# G protein subunit beta 1 (GNB1) in Equus caballus

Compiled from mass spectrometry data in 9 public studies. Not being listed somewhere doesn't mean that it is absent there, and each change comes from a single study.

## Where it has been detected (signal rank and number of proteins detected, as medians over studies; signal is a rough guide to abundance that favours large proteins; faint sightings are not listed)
  superficial digital flexor tendon; #130 of 4600 (1 study)
  common digital extensor tendon; #140 of 3800 (1 study)
  deep digital flexor tendon; #160 of 3900 (1 study)
  articular cartilage; #190 of 3000 (1 study)
  seminal plasma; #190 of 550 (1 study)
  myofibroblasts; #460 of 3200 (1 study)
  right atrium; #510 of 3900 (2 studies, 470 to 560)
  right ventricle; #660 of 4600 (1 study)
  left atrium; #550 of 3100 (3 studies, 460 to 750)
  left ventricle; #630 of 3600 (2 studies, 620 to 640)
  endometrium; #580 of 2000 (1 study)
  dental pulp; #390 of 880 (1 study)